## APZ42_011608 (rRNA 2'-O-methyltransferase fibrillarin), Daphnia magna

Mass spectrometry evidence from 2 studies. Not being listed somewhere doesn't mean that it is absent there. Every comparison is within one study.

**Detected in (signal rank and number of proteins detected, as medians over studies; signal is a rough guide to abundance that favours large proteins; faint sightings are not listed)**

- whole organism — #340 of 2300 (1 study)
- gut — #600 of 5000 (1 study)
- whole body — #670 of 4400 (1 study)